Human blood plasma depleted of abundant proteins at typhoid diagnosis after wild-type Salmonella Typhi challenge (1 to 176 of 353)

Adult volunteers in a controlled human infection study swallowed wild-type Salmonella Typhi, which produces typhoid toxin, a genotoxin whose CdtB subunit is a DNase that triggers host DNA damage responses. Plasma was collected when each participant was diagnosed with typhoid fever and had bacteria in the blood. The fourteen most abundant plasma proteins were removed by immunoaffinity depletion, and the rest were measured by label-free LC-MS/MS.

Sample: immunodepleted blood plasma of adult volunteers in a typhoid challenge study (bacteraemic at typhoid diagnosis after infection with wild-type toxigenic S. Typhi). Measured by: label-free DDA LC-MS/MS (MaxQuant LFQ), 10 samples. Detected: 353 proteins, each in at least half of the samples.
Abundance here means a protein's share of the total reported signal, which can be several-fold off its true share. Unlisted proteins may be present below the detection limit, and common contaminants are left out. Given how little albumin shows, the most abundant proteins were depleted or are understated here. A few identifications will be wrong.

| gene | description | abundance (%) | found in |
| --- | --- | --- | --- |
| APOB | Apolipoprotein B-100 | 10 | 10/10 |
| C4A | Complement C4-A | 8.9 | 10/10 |
| HPX | Hemopexin | 7.2 | 10/10 |
| CP | Ceruloplasmin | 6.9 | 10/10 |
| CFH | Complement factor H | 5.1 | 10/10 |
| GC | Vitamin D-binding protein | 4.5 | 10/10 |
| CFB | Complement factor B | 3.6 | 10/10 |
| PLG | Plasminogen | 3.3 | 10/10 |
| SERPINC1 | Antithrombin-III | 2.6 | 10/10 |
| APOH | Beta-2-glycoprotein 1 | 2.5 | 10/10 |
| A1BG | Alpha-1B-glycoprotein | 2.4 | 10/10 |
| SERPINA3 | Alpha-1-antichymotrypsin | 2.4 | 10/10 |
| F2 | Prothrombin | 2.3 | 10/10 |
| ITIH2 | Inter-alpha-trypsin inhibitor heavy chain H2 | 2 | 10/10 |
| KNG1 | Kininogen-1 | 2 | 10/10 |
| ITIH4 | Inter-alpha-trypsin inhibitor heavy chain H4 | 1.9 | 10/10 |
| ITIH1 | Inter-alpha-trypsin inhibitor heavy chain H1 | 1.9 | 10/10 |
| C5 | Complement C5 | 1.4 | 10/10 |
| AHSG | Alpha-2-HS-glycoprotein | 1.4 | 10/10 |
| AZGP1 | Zinc-alpha-2-glycoprotein | 1.3 | 10/10 |
| VTN | Vitronectin | 1.3 | 10/10 |
| APOA4 | Apolipoprotein A-IV | 1.2 | 10/10 |
| SERPING1 | Plasma protease C1 inhibitor | 1.2 | 10/10 |
| GSN | Gelsolin | 1 | 10/10 |
| AGT | Angiotensinogen | 0.9 | 10/10 |
| APCS | Serum amyloid P-component | 0.9 | 10/10 |
| C9 | Complement component C9 | 0.87 | 10/10 |
| FN1 | Fibronectin | 0.87 | 10/10 |
| AMBP | Protein AMBP | 0.85 | 10/10 |
| C1R | Complement C1r subcomponent | 0.83 | 10/10 |
| SERPINF2 | Alpha-2-antiplasmin | 0.73 | 10/10 |
| CLU | Clusterin | 0.72 | 10/10 |
| AFM | Afamin | 0.64 | 10/10 |
| C4BPA | C4b-binding protein alpha chain | 0.56 | 10/10 |
| C1QB | Complement C1q subcomponent subunit B | 0.52 | 10/10 |
| C1S | Complement C1s subcomponent | 0.52 | 10/10 |
| C1QC | Complement C1q subcomponent subunit C | 0.5 | 10/10 |
| C6 | Complement component C6 | 0.49 | 10/10 |
| HRG | Histidine-rich glycoprotein | 0.46 | 10/10 |
| SERPIND1 | Heparin cofactor 2 | 0.41 | 10/10 |
| C4B | Complement C4-B | 0.39 | 10/10 |
| C7 | Complement component C7 | 0.38 | 10/10 |
| SERPINF1 | Pigment epithelium-derived factor | 0.38 | 10/10 |
| CFI | Complement factor I | 0.37 | 10/10 |
| APOE | Apolipoprotein E | 0.37 | 10/10 |
| PGLYRP2 | N-acetylmuramoyl-L-alanine amidase | 0.33 | 10/10 |
| C8B | Complement component C8 beta chain | 0.33 | 10/10 |
| RBP4 | Retinol-binding protein 4 | 0.33 | 10/10 |
| F12 | Coagulation factor XII | 0.31 | 10/10 |
| C8G | Complement component C8 gamma chain | 0.3 | 10/10 |
| LRG1 | Leucine-rich alpha-2-glycoprotein | 0.27 | 10/10 |
| C8A | Complement component C8 alpha chain | 0.26 | 10/10 |
| ITIH3 | Inter-alpha-trypsin inhibitor heavy chain H3 | 0.26 | 10/10 |
| IGFALS | Insulin-like growth factor-binding protein complex acid labile subunit | 0.25 | 10/10 |
| CPN2 | Carboxypeptidase N subunit 2 | 0.22 | 10/10 |
| KLKB1 | Plasma kallikrein | 0.21 | 10/10 |
| C3 | Complement C3 | 0.19 | 10/10 |
| LUM | Lumican | 0.19 | 10/10 |
| SERPINA7 | Thyroxine-binding globulin | 0.17 | 10/10 |
| CFHR1 | Complement factor H-related protein 1 | 0.17 | 10/10 |
| F13B | Coagulation factor XIII B chain | 0.17 | 10/10 |
| SERPINA4 | Kallistatin | 0.16 | 10/10 |
| A2M | Alpha-2-macroglobulin | 0.14 | 10/10 |
| CLEC3B | Tetranectin | 0.14 | 10/10 |
| PROS1 | Vitamin K-dependent protein S | 0.12 | 10/10 |
| FCN3 | Ficolin-3 | 0.12 | 10/10 |
| ATRN | Attractin | 0.11 | 10/10 |
| CRP | C-reactive protein | 0.11 | 10/10 |
| HP | Haptoglobin | 0.096 | 10/10 |
| CPN1 | Carboxypeptidase N catalytic chain | 0.089 | 10/10 |
| F10 | Coagulation factor X | 0.083 | 10/10 |
| ECM1 | Extracellular matrix protein 1 | 0.08 | 10/10 |
| CFP | Properdin | 0.079 | 10/10 |
| CFHR5 | Complement factor H-related protein 5 | 0.078 | 10/10 |
| APOC3 | Apolipoprotein C-III | 0.078 | 10/10 |
| GPX3 | Glutathione peroxidase 3 | 0.073 | 10/10 |
| C2 | Complement C2 | 0.073 | 10/10 |
| HABP2 | Factor VII-activating protease | 0.072 | 10/10 |
| CPB2 | Carboxypeptidase B2 | 0.07 | 10/10 |
| F9 | Coagulation factor IX | 0.069 | 10/10 |
| VWF | von Willebrand factor | 0.069 | 10/10 |
| FBLN1 | Fibulin-1 | 0.066 | 10/10 |
| SERPINA6 | Corticosteroid-binding globulin | 0.063 | 10/10 |
| CNDP1 | Beta-Ala-His dipeptidase | 0.06 | 10/10 |
| BTD | Biotinidase | 0.059 | 10/10 |
| CA1 | Carbonic anhydrase 1 | 0.058 | 10/10 |
| F5 | Coagulation factor V | 0.058 | 10/10 |
| LBP | Lipopolysaccharide-binding protein | 0.057 | 10/10 |
| MST1 | Hepatocyte growth factor-like protein | 0.057 | 10/10 |
| CD14 | Monocyte differentiation antigen CD14 | 0.053 | 10/10 |
| F11 | Coagulation factor XI | 0.053 | 10/10 |
| ACTB | Actin, cytoplasmic 1 | 0.052 | 10/10 |
| CFHR2 | Complement factor H-related protein 2 | 0.05 | 10/10 |
| LYZ | Lysozyme C | 0.049 | 10/10 |
| F13A1 | Coagulation factor XIII A chain | 0.049 | 10/10 |
| BCHE | Cholinesterase | 0.048 | 10/10 |
| IGFBP3 | Insulin-like growth factor-binding protein 3 | 0.047 | 10/10 |
| SERPINA10 | Protein Z-dependent protease inhibitor | 0.043 | 10/10 |
| MASP1 | Mannan-binding lectin serine protease 1 | 0.042 | 10/10 |
| C1QA | Complement C1q subcomponent subunit A | 0.041 | 10/10 |
| FCGBP | IgGFc-binding protein | 0.041 | 10/10 |
| SHBG | Sex hormone-binding globulin | 0.039 | 10/10 |
| CFD | Complement factor D | 0.037 | 10/10 |
| HBB | Hemoglobin subunit beta | 0.036 | 10/10 |
| HGFAC | Hepatocyte growth factor activator | 0.035 | 10/10 |
| FETUB | Fetuin-B | 0.033 | 10/10 |
| LPA | Apolipoprotein(a) | 0.033 | 10/10 |
| S100A9 | Protein S100-A9 | 0.033 | 10/10 |
| PRG4 | Proteoglycan 4 | 0.031 | 10/10 |
| QSOX1 | Sulfhydryl oxidase 1 | 0.03 | 10/10 |
| FGA | Fibrinogen alpha chain | 0.029 | 10/10 |
| SELENOP | Selenoprotein P | 0.029 | 10/10 |
| PPBP | Platelet basic protein | 0.029 | 10/10 |
| ALB | Albumin | 0.029 | 10/10 |
| ADIPOQ | Adiponectin | 0.029 | 10/10 |
| SERPINA5 | Plasma serine protease inhibitor | 0.026 | 10/10 |
| THBS1 | Thrombospondin-1 | 0.026 | 10/10 |
| FGG | Fibrinogen gamma chain | 0.026 | 10/10 |
| C1RL | Complement C1r subcomponent-like protein | 0.025 | 10/10 |
| EFEMP1 | EGF-containing fibulin-like extracellular matrix protein 1 | 0.025 | 10/10 |
| C4BPB | C4b-binding protein beta chain | 0.025 | 10/10 |
| DBH | Dopamine beta-hydroxylase | 0.025 | 10/10 |
| TF | Serotransferrin | 0.024 | 10/10 |
| PF4 | Platelet factor 4 | 0.023 | 10/10 |
| CD5L | CD5 antigen-like | 0.021 | 10/10 |
| B2M | Beta-2-microglobulin | 0.021 | 10/10 |
| PROC | Vitamin K-dependent protein C | 0.02 | 10/10 |
| SELL | L-selectin | 0.019 | 10/10 |
| TTR | Transthyretin | 0.019 | 10/10 |
| LCP1 | Plastin-2 | 0.018 | 10/10 |
| FGB | Fibrinogen beta chain | 0.018 | 10/10 |
| PROZ | Vitamin K-dependent protein Z | 0.017 | 10/10 |
| HBA1 | Hemoglobin subunit alpha | 0.017 | 10/10 |
| IGHM | Immunoglobulin heavy constant mu | 0.017 | 10/10 |
| SAA4 | Serum amyloid A-4 protein | 0.016 | 10/10 |
| TNXB | Tenascin-X | 0.016 | 10/10 |
| S100A8 | Protein S100-A8 | 0.016 | 10/10 |
| PZP | Pregnancy zone protein | 0.015 | 7/10 |
| PON1 | Serum paraoxonase/arylesterase 1 | 0.015 | 10/10 |
| LGALS3BP | Galectin-3-binding protein | 0.014 | 10/10 |
| CAT | Catalase | 0.014 | 10/10 |
| APOD | Apolipoprotein D | 0.013 | 10/10 |
| DSP | Desmoplakin | 0.012 | 10/10 |
| COMP | Cartilage oligomeric matrix protein | 0.012 | 10/10 |
| FCN2 | Ficolin-2 | 0.012 | 10/10 |
| MASP2 | Mannan-binding lectin serine protease 2 | 0.012 | 10/10 |
| GAPDH | Glyceraldehyde-3-phosphate dehydrogenase | 0.012 | 10/10 |
| APOA1 | Apolipoprotein A-I | 0.012 | 10/10 |
| CST3 | Cystatin-C | 0.011 | 10/10 |
| GP1BA | Platelet glycoprotein Ib alpha chain | 0.011 | 10/10 |
| MBL2 | Mannose-binding protein C | 0.011 | 10/10 |
| TGFBI | Transforming growth factor-beta-induced protein ig-h3 | 0.011 | 10/10 |
| GGH | Gamma-glutamyl hydrolase | 0.011 | 10/10 |
| APOC1 | Apolipoprotein C-I | 0.01 | 10/10 |
| VASN | Vasorin | 0.01 | 10/10 |
| PRDX2 | Peroxiredoxin-2 | 0.01 | 10/10 |
| PI16 | Peptidase inhibitor 16 | 0.01 | 10/10 |
| APOA2 | Apolipoprotein A-II | 0.01 | 9/10 |
| CHL1 | Neural cell adhesion molecule L1-like protein | 0.0094 | 10/10 |
| GPLD1 | Phosphatidylinositol-glycan-specific phospholipase D | 0.009 | 10/10 |
| E7ETN3 | Complement C2 | 0.0089 | 10/10 |
| CRTAC1 | Cartilage acidic protein 1 | 0.0085 | 10/10 |
| CDH5 | Cadherin-5 | 0.0085 | 10/10 |
| CA2 | Carbonic anhydrase 2 | 0.0081 | 10/10 |
| CD163 | Scavenger receptor cysteine-rich type 1 protein M130 | 0.0077 | 10/10 |
| PCYOX1 | Prenylcysteine oxidase 1 | 0.0076 | 10/10 |
| F7 | Coagulation factor VII | 0.0073 | 10/10 |
| IGKC | Immunoglobulin kappa constant | 0.007 | 10/10 |
| APOM | Apolipoprotein M | 0.0064 | 10/10 |
| CD44 | CD44 antigen | 0.0061 | 10/10 |
| VCAM1 | Vascular cell adhesion protein 1 | 0.0058 | 10/10 |
| APOC4 | Apolipoprotein C-IV | 0.0058 | 10/10 |
| PEPD | Xaa-Pro dipeptidase | 0.0054 | 10/10 |
| ANG | Angiogenin | 0.0053 | 10/10 |
| PTPRJ | Receptor-type tyrosine-protein phosphatase eta | 0.0053 | 10/10 |
| IL1RAP | Interleukin-1 receptor accessory protein | 0.005 | 10/10 |

The most abundant proteins are still the usual liver-derived plasma proteins: apolipoprotein B-100, complement C4-A, hemopexin, ceruloplasmin and complement factor H. The acute-phase protein leucine-rich alpha-2-glycoprotein (LRG1) sits among the upper ranks. Proteins removed by the depletion column rank low or are not detected, regardless of their true plasma levels.